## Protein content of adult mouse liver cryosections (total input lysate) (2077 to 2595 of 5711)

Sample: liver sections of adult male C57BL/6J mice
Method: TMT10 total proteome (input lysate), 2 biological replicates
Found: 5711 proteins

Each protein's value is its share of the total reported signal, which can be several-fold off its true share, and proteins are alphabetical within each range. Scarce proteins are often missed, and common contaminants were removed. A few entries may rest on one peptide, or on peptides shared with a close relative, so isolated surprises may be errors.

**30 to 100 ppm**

| Gene | Name |
| --- | --- |
| A0A140T8K6 | 60S ribosomal protein L36 |
| Abcb1a | ATP-dependent translocase ABCB1 |
| Abcc4 | ATP-binding cassette sub-family C member 4 |
| Abhd16a | Phosphatidylserine lipase ABHD16A |
| Ablim3 | Actin-binding LIM protein 3 |
| Acap2 | Arf-GAP with coiled-coil, ANK repeat and PH domain-containing protein 2 |
| Acnat1 | Acyl-coenzyme A amino acid N-acyltransferase 1 |
| Acot2 | Acyl-coenzyme A thioesterase 2, mitochondrial |
| Acot4 | Acyl-CoA thioesterase 4 |
| Acp1 | Acp1 protein |
| Acsbg1 | Long-chain-fatty-acid--CoA ligase ACSBG1 |
| Actl6a | Actin-like 6A, isoform CRA_a |
| Adcy9 | Adenylate cyclase type 9 |
| Adrm1b | Proteasomal ubiquitin receptor ADRM1 |
| Afg1l | AFG1-like ATPase |
| Agap3 | Arf-GAP with GTPase, ANK repeat and PH domain-containing protein 3 |
| Ahcyl2 | Putative adenosylhomocysteinase 3 |
| Aimp1 | Aminoacyl tRNA synthase complex-interacting multifunctional protein 1 |
| Akt3 | RAC-gamma serine/threonine-protein kinase |
| Anxa11 | Annexin A11 |
| Ap2s1 | AP-2 complex subunit sigma |
| Apoa2 | Apolipoprotein A-II |
| Apool | MICOS complex subunit Mic27 |
| Appl2 | DCC-interacting protein 13-beta |
| Arf6 | ADP-ribosylation factor 6 |
| Arhgap1 | Rho GTPase-activating protein 1 |
| Arhgap12 | Rho GTPase-activating protein 12 |
| Arhgap35 | Glucocorticoid receptor DNA binding factor 1 |
| Arhgef11 | Protein Arhgef11 |
| Arhgef7 | Rho guanine nucleotide exchange factor 7 |
| Arl6ip1 | ADP-ribosylation factor-like 6 interacting protein 1 |
| Armh3 | Armadillo-like helical domain-containing protein 3 |
| Arpc5 | Actin-related protein 2/3 complex subunit 5 |
| Arrb1 | Beta-arrestin-1 |
| Arsb | Arylsulfatase B |
| Asap1 | Arf-GAP with SH3 domain, ANK repeat and PH domain-containing protein 1 |
| Ascc2 | Activating signal cointegrator 1 complex subunit 2 |
| Asgr2 | Asialoglycoprotein receptor 2 |
| Atl1 | Atlastin-1 |
| Atp1b3 | Sodium/potassium-transporting ATPase subunit beta-3 |
| Atp5mc2 | ATP synthase F(0) complex subunit C2, mitochondrial |
| Atp6v1h | V-type proton ATPase subunit H |
| Atp9a | Phospholipid-transporting ATPase |
| Atxn10 | Ataxin-10 |
| Atxn2l | Ataxin-2-like protein |
| Aurkaip1 | Small ribosomal subunit protein mS38 |
| Azgp1 | Zinc-alpha-2-glycoprotein |
| Babam1 | BRISC and BRCA1-A complex member 1 |
| Bcap29 | B-cell receptor-associated protein 29 |
| Bcl2l13 | Bcl-2-like protein 13 |
| Bcr | Breakpoint cluster region protein |
| Bgn | Biglycan |
| Bms1 | BMS1 homolog, ribosome assembly protein (Yeast) |
| Brcc3 | Lys-63-specific deubiquitinase BRCC36 |
| Btf3l4 | Transcription factor BTF3 |
| C2cd2l | Phospholipid transfer protein C2CD2L |
| C6 | Complement component C6 |
| C8g | Complement component C8 gamma chain |
| Cacng8 | Voltage-dependent calcium channel gamma subunit |
| Calb2 | Calretinin |
| Capza2 | F-actin-capping protein subunit alpha-2 |
| Carm1 | Histone-arginine methyltransferase CARM1 |
| Cars2 | Probable cysteine--tRNA ligase, mitochondrial |
| Casp3 | Caspase-3 |
| Ccar2 | Cell cycle and apoptosis regulator protein 2 |
| Ccdc124 | Coiled-coil domain-containing protein 124 |
| Ccdc93 | Coiled-coil domain-containing protein 93 |
| Cdh5 | Cadherin-5 |
| Cdk5 | Cyclin-dependent kinase 5 |
| Cdk5rap3 | CDK5 regulatory subunit-associated protein 3 |
| Cdkn2aip | CDKN2A-interacting protein |
| Cdo1 | Cysteine dioxygenase type 1 |
| Celf1 | CUG triplet repeat, RNA binding protein 1, isoform CRA_b |
| Cept1 | Choline/ethanolaminephosphotransferase 1 |
| Cers2 | Ceramide synthase 2 |
| Cfap54 | Cilia- and flagella-associated protein 54 |
| Chn2 | Beta-chimaerin |
| Clasp1 | CLIP-associating protein 1 |
| Cldnd1 | Claudin domain-containing protein 1 |
| Clec4g | C-type lectin domain family 4 member G |
| Cltb | Clathrin light chain B |
| Cmpk2 | UMP-CMP kinase 2, mitochondrial |
| Col4a2 | Collagen alpha-2(IV) chain |
| Cox15 | Heme A synthase COX15 |
| Cox7a2 | Cytochrome c oxidase subunit 7A2, mitochondrial |
| Cox7b | Cytochrome c oxidase subunit 7B, mitochondrial |
| Cpsf1 | Cleavage and polyadenylation specificity factor subunit 1 |
| Cpsf7 | Cleavage and polyadenylation specificity factor subunit 7 |
| Crk | Adapter molecule crk |
| Cryzl1 | Quinone oxidoreductase-like protein 1 |
| Csk | Tyrosine-protein kinase CSK |
| Cstf1 | Cleavage stimulation factor subunit 1 |
| Ctbp1 | C-terminal-binding protein 1 |
| Ctdp1 | RNA polymerase II subunit A C-terminal domain phosphatase |
| Ctps1 | CTP synthase 1 |
| Cul4a | Cullin-4A |
| Cyp2ab1 | Protein Cyp2ab1 |
| Cyp4a10 | Cytochrome P450 4A10 |
| Daam1 | Disheveled-associated activator of morphogenesis 1 |
| Daam2 | Disheveled-associated activator of morphogenesis 2 |
| Dab2 | Disabled homolog 2 |
| Dctn2 | Dynactin 2 |
| Dctn4 | Dynactin subunit 4 |
| Dennd10 | DENN domain-containing protein 10 |
| Dera | Deoxyribose-phosphate aldolase |
| Dhx30 | Putative ATP-dependent RNA helicase DHX30 |
| Dip2a | Disco-interacting protein 2 homolog A |
| Dlg3 | Disks large homolog 3 |
| Dnah11 | Protein Dnah11 |
| Dnajb12 | DnaJ homolog subfamily B member 12 |
| Dnajc2 | DnaJ homolog subfamily C member 2 |
| Dnajc7 | DnaJ homolog subfamily C member 7 |
| Dnttip2 | Deoxynucleotidyltransferase terminal-interacting protein 2 |
| Dock3 | Dedicator of cytokinesis protein 3 |
| Dock9 | Dedicator of cytokinesis protein 9 |
| Dsg2 | Desmoglein-2 |
| Dtd1 | D-aminoacyl-tRNA deacylase 1 |
| Dym | Dymeclin |
| Dync1li1 | Cytoplasmic dynein 1 light intermediate chain 1 |
| Dync1li2 | Cytoplasmic dynein 1 light intermediate chain 2 |
| E9PYL9 | Protein Gm10036 |
| Ebpl | Emopamil-binding protein-like |
| Echdc2 | Enoyl-CoA hydratase domain-containing protein 2, mitochondrial |
| Echdc3 | Enoyl-CoA hydratase domain-containing protein 3, mitochondrial |
| Ecsit | Evolutionarily conserved-signaling intermediate in Toll pathway, mitochondrial |
| Ehd4 | EH domain-containing protein 4 |
| Ei24 | Etoposide induced 2.4 mRNA |
| Eif2b5 | Translation initiation factor eIF2B subunit epsilon |
| Eif2s2 | Eif2s2 protein |
| Eif5 | Eukaryotic translation initiation factor 5 |
| Eif6 | Eukaryotic translation initiation factor 6 |
| Elob | Elongin-B |
| Elp2 | Elongator complex protein 2 |
| Elp3 | Elongator complex protein 3 |
| Emc2 | ER membrane protein complex subunit 2 |
| Emc3 | ER membrane protein complex subunit 3 |
| Eml1 | Echinoderm microtubule-associated protein-like 1 |
| Eml2 | Echinoderm microtubule-associated protein-like 2 |
| Enpp3 | Ectonucleotide pyrophosphatase/phosphodiesterase family member 3 |
| Epb41l5 | Band 4.1-like protein 5 |
| Epb42 | Protein 4.2 |
| Erc1 | ELKS/Rab6-interacting/CAST family member 1 |
| Erlin2 | Erlin-2 |
| Erp29 | Endoplasmic reticulum resident protein 29 |
| Esrp2 | Epithelial-splicing regulatory protein 2 |
| Evi5 | Ecotropic viral integration site 5 protein |
| Exoc3 | Exocyst complex component 3 |
| Exoc7 | Exocyst complex component 7 |
| F5 | Coagulation factor V |
| Fahd1 | Oxaloacetate tautomerase FAHD1, mitochondrial |
| Fbn1 | Fibrillin-1 |
| Fbxo22 | F-box only protein 22 |
| Fbxo6 | F-box only protein 6 |
| Fgl1 | Fibrinogen-like protein 1 |
| Fhip2a | FHF complex subunit HOOK interacting protein 2A |
| Fkbp15 | FK506-binding protein 15 |
| Fkbp3 | Peptidyl-prolyl cis-trans isomerase |
| Fkbp9 | Peptidyl-prolyl cis-trans isomerase FKBP9 |
| Flot1 | Flotillin-1 |
| Folh1 | Glutamate carboxypeptidase 2 |
| Ftsj3 | pre-rRNA 2'-O-ribose RNA methyltransferase FTSJ3 |
| Fubp1 | Far upstream element-binding protein 1 |
| Fxr1 | Fragile X mental retardation syndrome-related protein 1 |
| Fxr2 | Fragile X mental retardation syndrome-related protein 2 |
| G6pdx | Glucose-6-phosphate 1-dehydrogenase X |
| Gabbr2 | Gamma-aminobutyric acid type B receptor subunit 2 |
| Gale | UDP-glucose 4-epimerase |
| Garem1 | GRB2-associated and regulator of MAPK protein |
| Gch1 | GTP cyclohydrolase 1 |
| Ggct | Gamma-glutamylcyclotransferase |
| Ggt5 | Glutathione hydrolase 5 proenzyme |
| Gigyf2 | PERQ amino acid-rich with GYF domain-containing protein 2 |
| Gm15800 | Protein Gm15800 |
| Gmpr | GMP reductase 1 |
| Gnas | Guanine nucleotide-binding protein G(s) subunit alpha isoforms short |
| Golim4 | Golgi integral membrane protein 4 |
| Gpalpp1 | GPALPP motifs-containing protein 1 |
| Gpat4 | Glycerol-3-phosphate acyltransferase 4 |
| Gpcpd1 | Glycerophosphocholine phosphodiesterase GPCPD1 |
| Gpld1 | Glycosylphosphatidylinositol specific phospholipase D1 |
| Gpr180 | Integral membrane protein GPR180 |
| Grb2 | Growth factor receptor-bound protein 2 |
| Grpel1 | GrpE protein homolog 1, mitochondrial |
| Gstm2 | Glutathione S-transferase Mu 2 |
| Gstm5 | Glutathione S-transferase Mu 5 |
| Gstm7 | Glutathione S-transferase Mu 7 |
| Gtf2f1 | General transcription factor IIF subunit 1 |
| Gtf2i | General transcription factor II-I |
| Gtf3c1 | General transcription factor 3C polypeptide 1 |
| Gtpbp4 | GTP-binding protein 4 |
| Gucy1b1 | Guanylate cyclase soluble subunit beta-1 |
| H2-K1 | H-2 class I histocompatibility antigen, K-K alpha chain |
| H3f3a | Histone H3 |
| Hars2 | Histidine--tRNA ligase, mitochondrial |
| Hcls1 | Hematopoietic lineage cell-specific protein |
| Hdac1 | Histone deacetylase 1 |
| Hdac2 | Histone deacetylase |
| Heatr3 | HEAT repeat-containing protein 3 |
| Hectd3 | E3 ubiquitin-protein ligase HECTD3 |
| Helz2 | Helicase with zinc finger domain 2 |
| Herc2 | E3 ubiquitin-protein ligase HERC2 |
| Hint1 | Adenosine 5'-monophosphoramidase HINT1 |
| Hip1 | Huntingtin-interacting protein 1 |
| Hist2h2aa1 | Histone H2A |
| Hmbs | Porphobilinogen deaminase |
| Hmgb3 | High mobility group protein B3 |
| Hmox2 | Heme oxygenase 2 |
| Hnrnph2 | Heterogeneous nuclear ribonucleoprotein H2 |
| Hnrnph3 | MCG11326, isoform CRA_b |
| Hook3 | Protein Hook homolog 3 |
| Hpn | Serine protease hepsin |
| Hspa13 | Heat shock 70 kDa protein 13 |
| Hycc2 | Hyccin 2 |
| Idi1 | Isopentenyl-diphosphate Delta-isomerase 1 |
| Ifi204 | Interferon-activable protein 204 |
| Ifi47 | GTP-binding protein |
| Ighv1-81 | Protein Ighv1-81 |
| Ilf2 | Interleukin enhancer-binding factor 2 |
| Inf2 | Inverted formin-2 |
| Ipo9 | Importin-9 |
| Iqsec2 | ARF6 guanine nucleotide exchange factor IQArfGEF |
| Iscu | Iron-sulfur cluster assembly enzyme ISCU, mitochondrial |
| Ist1 | IST1 homolog |
| Itga3 | Integrin alpha-3 |
| Itga6 | Integrin alpha-6 |
| Itih5 | Inter-alpha-trypsin inhibitor heavy chain H5 |
| Itm2b | Integral membrane protein 2B |
| Ivns1abp | Influenza virus NS1A-binding protein homolog |
| Kalrn | Kalirin |
| Kcnd2 | A-type voltage-gated potassium channel KCND2 |
| Kif1a | Kinesin family member 1A |
| Klhdc4 | Kelch domain-containing protein 4 |
| Krt19 | Keratin, type I cytoskeletal 19 |
| Lamtor1 | Ragulator complex protein LAMTOR1 |
| Larp4 | La-related protein 4 |
| Larp7 | La-related protein 7 |
| Ldah | Lipid droplet-associated hydrolase |
| Leo1 | RNA polymerase-associated protein LEO1 |
| Letmd1 | LETM1 domain-containing protein 1 |
| Lgmn | Legumain |
| Lin7a | Protein lin-7 homolog A |
| Llgl1 | Lethal(2) giant larvae protein homolog 1 |
| Lnpk | Endoplasmic reticulum junction formation protein lunapark |
| Lpin2 | Phosphatidate phosphatase LPIN2 |
| Lrrc16a | F-actin-uncapping protein LRRC16A |
| Lsg1 | Large subunit GTPase 1 homolog |
| Lsm12 | Protein LSM12 |
| Lss | Lanosterol synthase |
| Lum | Lumican |
| Lurap1l | Leucine rich adaptor protein 1-like |
| Macroh2a2 | Core histone macro-H2A.2 |
| Magohb | Mago nashi protein |
| Man2b2 | Epididymis-specific alpha-mannosidase |
| Manf | Mesencephalic astrocyte-derived neurotrophic factor |
| Map2k2 | Dual specificity mitogen-activated protein kinase kinase 2 |
| Map2k3 | Dual specificity mitogen-activated protein kinase kinase 3 |
| Map7d1 | MAP7 domain-containing protein 1 |
| Met | Hepatocyte growth factor receptor |
| Mettl7a1 | MCG20149, isoform CRA_a |
| Mfn1 | Mitofusin-1 |
| Mib1 | E3 ubiquitin-protein ligase MIB1 |
| Mical3 | [F-actin]-monooxygenase MICAL3 |
| Micu1 | Calcium uptake protein 1, mitochondrial |
| Mink1 | Misshapen-like kinase 1 |
| Mipep | Mitochondrial intermediate peptidase |
| Mms19 | MMS19 nucleotide excision repair protein homolog |
| Mob1b | MOB kinase activator 1B |
| Mob2 | MOB kinase activator 2 |
| Mospd2 | Motile sperm domain-containing protein 2 |
| Mpdz | Multiple PDZ domain protein |
| Mpp1 | 55 kDa erythrocyte membrane protein |
| Mpp5 | MAGUK p55 subfamily member 5 |
| Mrps22 | Small ribosomal subunit protein mS22 |
| Mrps30 | Large ribosomal subunit protein mL65 |
| Mrps5 | Small ribosomal subunit protein uS5m |
| Mrtfb | Megakaryoblastic leukemia 2 isoform 3 |
| mt-Co3 | Cytochrome c oxidase subunit 3 |
| Mtmr10 | Myotubularin-related protein 10 |
| Mtmr2 | Mtmr2 protein |
| Mydgf | Myeloid-derived growth factor |
| Myom2 | Myomesin 2 |
| Naa25 | N-alpha-acetyltransferase 25, NatB auxiliary subunit |
| Nap1l4 | Nucleosome assembly protein 1-like 4 |
| Nat8f3 | N-acetyltransferase family 8 member 3 |
| Nck1 | SH2/SH3 adapter protein Nck1 |
| Ndst1 | Bifunctional heparan sulfate N-deacetylase/N-sulfotransferase 1 |
| Ndufa6 | NADH dehydrogenase [ubiquinone] 1 alpha subcomplex subunit 6 |
| Ndufa7 | NADH dehydrogenase [ubiquinone] 1 alpha subcomplex subunit 7 |
| Ndufa8 | NADH dehydrogenase [ubiquinone] 1 alpha subcomplex subunit 8 |
| Ndufaf2 | NADH dehydrogenase [ubiquinone] 1 alpha subcomplex assembly factor 2 |
| Ndufb4 | NADH dehydrogenase [ubiquinone] 1 beta subcomplex subunit 4 |
| Nedd8 | Ubiquitin-like protein NEDD8 |
| Nelfe | Negative elongation factor E |
| Niban1 | Protein Niban 1 |
| Nid1 | Nidogen-1 |
| Nid2 | Nidogen-2 |
| Nif3l1 | NIF3-like protein 1 |
| Nisch | Nischarin |
| Nme1 | Nucleoside diphosphate kinase A |
| Nme3 | Nucleoside diphosphate kinase 3 |
| Nmt1 | Glycylpeptide N-tetradecanoyltransferase 1 |
| Npepl1 | Probable aminopeptidase NPEPL1 |
| Nt5e | 5' nucleotidase, ecto |
| Nudt19 | Acyl-coenzyme A diphosphatase NUDT19 |
| Nudt3 | Diphosphoinositol polyphosphate phosphohydrolase 1 |
| Nufip2 | FMR1-interacting protein NUFIP2 |
| Nup107 | Nuclear pore complex protein Nup107 |
| Nup214 | Nuclear pore complex protein Nup214 |
| Nup88 | Nuclear pore complex protein Nup88 |
| Nup93 | Nuclear pore complex protein Nup93 |
| Nxf1 | Nuclear RNA export factor 1 |
| Odr4 | Protein BC003331 |
| Osbpl11 | Oxysterol-binding protein |
| Osgep | Probable tRNA N6-adenosine threonylcarbamoyltransferase |
| Ostc | Oligosaccharyltransferase complex subunit OSTC |
| Oxa1l | Mitochondrial inner membrane protein OXA1L |
| Oxsm | 3-oxoacyl-[acyl-carrier-protein] synthase, mitochondrial |
| P01644 | Ig kappa chain V-V region HP R16.7 |
| Padi2 | Protein-arginine deiminase type-2 |
| Pak2 | Serine/threonine-protein kinase PAK 2 |
| Parl | Presenilin-associated rhomboid-like protein, mitochondrial |
| Parp12 | Protein mono-ADP-ribosyltransferase PARP12 |
| Parp14 | Protein mono-ADP-ribosyltransferase PARP14 |
| Parva | Alpha-parvin |
| Pcbp1 | Poly(rC)-binding protein 1 |
| Pcm1 | Pericentriolar material 1 protein |
| Pcyt1a | Choline-phosphate cytidylyltransferase A |
| Pdk2 | [Pyruvate dehydrogenase (acetyl-transferring)] kinase isozyme 2, mitochondrial |
| Pdlim5 | PDZ and LIM domain protein 5 |
| Pds5a | Sister chromatid cohesion protein PDS5 homolog A |
| Pecam1 | Platelet endothelial cell adhesion molecule |
| Pex16 | Peroxisomal membrane protein PEX16 |
| Pgk2 | Phosphoglycerate kinase 2 |
| Pgp | Glycerol-3-phosphate phosphatase |
| Phka2 | Phosphorylase b kinase regulatory subunit alpha, liver isoform |
| Pik3c3 | Phosphatidylinositol 3-kinase catalytic subunit type 3 |
| Pik3r1 | Phosphatidylinositol 3-kinase regulatory subunit alpha |
| Pik3r4 | Phosphoinositide 3-kinase regulatory subunit 4 |
| Pip4k2b | Phosphatidylinositol 5-phosphate 4-kinase type-2 beta |
| Pitpnm1 | Membrane-associated phosphatidylinositol transfer protein 1 |
| Plcg1 | Phosphoinositide phospholipase C |
| Plekha6 | Pleckstrin homology domain-containing family A member 6 |
| Plekha7 | Pleckstrin homology domain-containing family A member 7 |
| Plin3 | Perilipin-3 |
| Plrg1 | Pleiotropic regulator 1 |
| Pold1 | DNA polymerase delta catalytic subunit |
| Poldip2 | Polymerase delta-interacting protein 2 |
| Pon2 | Serum paraoxonase/arylesterase 2 |
| Ppfia3 | Liprin-alpha-3 |
| Ppp1cb | Serine/threonine-protein phosphatase PP1-beta catalytic subunit |
| Ppp6c | Serine/threonine-protein phosphatase 6 catalytic subunit |
| Prkaca | cAMP-dependent protein kinase catalytic subunit alpha |
| Prkar1a | cAMP-dependent protein kinase type I-alpha regulatory subunit |
| Prpf3 | U4/U6 small nuclear ribonucleoprotein Prp3 |
| Prpf31 | U4/U6 small nuclear ribonucleoprotein Prp31 |
| Prpf38a | Pre-mRNA-splicing factor 38A |
| Prpsap1 | MCG6846, isoform CRA_c |
| Prune1 | Exopolyphosphatase PRUNE1 |
| Psd3 | PH and SEC7 domain-containing protein 3 |
| Psmb1 | Proteasome subunit beta type-1 |
| Ptgfrn | Prostaglandin F2 receptor negative regulator |
| Ptpa | Serine/threonine-protein phosphatase 2A activator |
| Ptpn1 | Tyrosine-protein phosphatase non-receptor type 1 |
| Pum1 | Pumilio homolog 1 |
| Qsox1 | Sulfhydryl oxidase 1 |
| Rab21 | Ras-related protein Rab-21 |
| Rab35 | RAB35, member RAS oncogene family |
| Rab5c | Ras-related protein Rab-5C |
| Rabep1 | Rab GTPase-binding effector protein 1 |
| Rabgap1l | Rab GTPase-activating protein 1-like |
| Rabl3 | Rab-like protein 3 |
| Rad23b | UV excision repair protein RAD23 homolog B |
| Rad54l2 | Helicase ARIP4 |
| Ranbp1 | Ran-specific GTPase-activating protein |
| Rbks | Ribokinase |
| Rbm10 | RNA-binding protein 10 |
| Rbm15 | RNA-binding protein 15 |
| Rbm25 | RNA-binding protein 25 |
| Rcc1 | Rcc1 protein |
| Rdh9 | Cis-retinol/androgen dehydrogenase type 3 |
| Reep5 | Receptor expression-enhancing protein |
| Rela | Transcription factor p65 |
| Relch | Protein 2310035C23Rik |
| Rgs12 | Regulator of G-protein-signaling 12 |
| Rhot2 | Mitochondrial Rho GTPase 2 |
| Ripk1 | Receptor-interacting serine/threonine-protein kinase 1 |
| Rmdn1 | Regulator of microtubule dynamics protein 1 |
| Rnf114 | E3 ubiquitin-protein ligase RNF114 |
| Rnf20 | E3 ubiquitin-protein ligase BRE1A |
| Romo1 | Reactive oxygen species modulator 1 |
| Rph3a | Rabphilin-3A |
| Rpl28 | Large ribosomal subunit protein eL28 |
| Rpl31 | Large ribosomal subunit protein eL31 |
| Rps14 | Small ribosomal subunit protein uS11 |
| Rps17 | Small ribosomal subunit protein eS17 |
| Rps21 | Small ribosomal subunit protein eS21 |
| Rras | Ras-related protein R-Ras |
| Rrp1 | Ribosomal RNA processing protein 1 homolog A |
| Rufy1 | RUN and FYVE domain-containing protein 1 |
| Rwdd1 | RWD domain-containing protein 1 |
| Saraf | Store-operated calcium entry-associated regulatory factor |
| Sat2 | Thialysine N-epsilon-acetyltransferase |
| Scamp4 | Secretory carrier membrane protein 4, isoform CRA_e |
| Scrn1 | Secernin-1 |
| Scrn2 | Secernin-2 |
| Sdr39u1 | Epimerase family protein SDR39U1 |
| Sdsl | Serine dehydratase-like |
| Sec13 | Protein SEC13 homolog |
| Sec22b | Vesicle-trafficking protein SEC22b |
| Sep15 | 15 kDa selenoprotein |
| Setd7 | Histone-lysine N-methyltransferase SETD7 |
| Sfxn2 | Sideroflexin |
| Shpk | Sedoheptulokinase |
| Sipa1l1 | Signal-induced proliferation-associated 1-like protein 1 |
| Skp1 | MCG3634, isoform CRA_b |
| Slain2 | SLAIN motif-containing protein 2 |
| Slc12a7 | Solute carrier family 12 member 7 |
| Slc16a10 | Monocarboxylate transporter 10 |
| Slc17a6 | Solute carrier family 17 (Sodium-dependent inorganic phosphate cotransporter), member 6, isoform CRA_a |
| Slc22a18 | Solute carrier family 22 member 18 |
| Slc22a28 | Predicted gene, EG434674 |
| Slc23a1 | Solute carrier family 23 member 1 |
| Slc25a17 | Peroxisomal membrane protein PMP34 |
| Slc25a23 | Mitochondrial adenyl nucleotide antiporter SLC25A23 |
| Slc25a25 | Mitochondrial adenyl nucleotide antiporter SLC25A25 |
| Slc25a42 | Mitochondrial coenzyme A transporter SLC25A42 |
| Slc25a44 | RIKEN cDNA B430110G05, isoform CRA_c |
| Slc27a4 | Long-chain fatty acid transport protein 4 |
| Slc29a1 | Equilibrative nucleoside transporter 1 |
| Slc44a2 | Choline transporter-like protein 2 |
| Slc8a1 | Sodium/calcium exchanger 1 |
| Slmap | Sarcolemmal membrane-associated protein |
| Smchd1 | Structural maintenance of chromosomes flexible hinge domain-containing protein 1 |
| Smg1 | Serine/threonine-protein kinase SMG1 |
| Snap23 | Synaptosomal-associated protein |
| Snap47 | Synaptosomal-associated protein 47 |
| Snrpg | Small nuclear ribonucleoprotein G |
| Snx1 | Sorting nexin 1 |
| Snx18 | Sorting nexin |
| Snx4 | Sorting nexin-4 |
| Sorcs2 | VPS10 domain-containing receptor SorCS2 |
| Sorl1 | Sortilin-related receptor |
| Spaca5 | Lysozyme e |
| Spg7 | Paraplegin |
| Spryd4 | SPRY domain-containing protein 4 |
| Sptbn4 | Protein Sptbn4 |
| Sptlc2 | Serine palmitoyltransferase 2 |
| Srrm1 | Serine/arginine repetitive matrix protein 1 |
| Ssbp1 | Single-stranded DNA-binding protein |
| Ssr1 | Translocon-associated protein subunit alpha |
| Stab1 | Stabilin 1, isoform CRA_a |
| Stat2 | Signal transducer and activator of transcription |
| Stoml2 | Stomatin-like protein 2, mitochondrial |
| Ston2 | Stonin-2 |
| Strbp | Spermatid perinuclear RNA-binding protein |
| Strn3 | Striatin-3 |
| Stx16 | Syntaxin-16 |
| Sugct | Succinyl-CoA:glutarate CoA-transferase |
| Supv3l1 | ATP-dependent RNA helicase SUPV3L1, mitochondrial |
| Syne2 | Nesprin-2 |
| Syngap1 | Ras/Rap GTPase-activating protein SynGAP |
| Synj2bp | Synaptojanin-2-binding protein |
| Synrg | Synergin gamma |
| Taok1 | non-specific serine/threonine protein kinase |
| Tap1 | Antigen peptide transporter 1 |
| Tapt1 | Transmembrane anterior posterior transformation protein 1 |
| Tars3 | Threonine--tRNA ligase 2, cytoplasmic |
| Tasor2 | Protein TASOR 2 |
| Tbc1d10b | TBC1 domain family member 10B |
| Tbc1d24 | TBC1 domain family member 24 |
| Tbcb | Tubulin-folding cofactor B |
| Tcirg1 | V-type proton ATPase subunit a |
| Tdrd7 | Tudor domain-containing protein 7 |
| Tm9sf1 | Transmembrane 9 superfamily member |
| Tmem126a | Transmembrane protein 126A |
| Tns2 | Tensin-2 |
| Top3b | DNA topoisomerase |
| Tpt1 | Translationally-controlled tumor protein |
| Trappc12 | Trafficking protein particle complex subunit 12 |
| Trappc9 | Trafficking protein particle complex subunit 9 |
| Trip11 | Protein Trip11 |
| Tsn | RNA-binding protein |
| Uaca | Uveal autoantigen with coiled-coil domains and ankyrin repeats |
| Uba2 | SUMO-activating enzyme subunit 2 |
| Uba3 | NEDD8-activating enzyme E1 catalytic subunit |
| Uba5 | Ubiquitin-like modifier-activating enzyme 5 |
| Ube2k | Ubiquitin-conjugating enzyme E2 K |
| Ube2l3 | Ubiquitin-conjugating enzyme E2 L3 |
| Ube2m | NEDD8-conjugating enzyme Ubc12 |
| Ube2n | Ubiquitin-conjugating enzyme E2 N |
| Ubr1 | E3 ubiquitin-protein ligase UBR1 |
| Uchl5 | Ubiquitin carboxyl-terminal hydrolase isozyme L5 |
| Ufd1 | Ubiquitin recognition factor in ER-associated degradation protein 1 |
| Ugt3a1 | UDP-glucuronosyltransferase 3A1 |
| Upb1 | Beta-ureidopropionase |
| Usp19 | Ubiquitin carboxyl-terminal hydrolase 19 |
| Vac14 | Protein VAC14 homolog |
| Vamp4 | Vesicle-associated membrane protein 4 |
| Vamp8 | Vesicle-associated membrane protein 8 |
| Vat1 | Synaptic vesicle membrane protein VAT-1 homolog |
| Vma22 | Vacuolar ATPase assembly protein VMA22 |
| Vmp1 | Vacuole membrane protein 1 |
| Vnn1 | Pantetheinase |
| Vps33b | Vacuolar protein sorting-associated protein 33B |
| Vps53 | Vacuolar protein sorting-associated protein 53 homolog |
| Washc4 | WASH complex subunit 4 |
| Wbp2 | WW domain-binding protein 2 |
| Wdr13 | WD repeat domain 13 |
| Wdr47 | WD repeat-containing protein 47 |
| Wdr48 | WD repeat-containing protein 48 |
| Wnk1 | Serine/threonine-protein kinase WNK1 |
| Xrcc6 | X-ray repair cross-complementing protein 6 |
| Xrn1 | 5'-3' exoribonuclease 1 |
| Yes1 | Tyrosine-protein kinase Yes |
| Ylpm1 | YLP motif-containing protein 1 |
| Ywhah | 14-3-3 protein eta |
| Zfp326 | DBIRD complex subunit ZNF326 |
| Zranb2 | Zinc finger Ran-binding domain-containing protein 2 |
| Zswim8 | Zinc finger SWIM domain-containing protein 8 |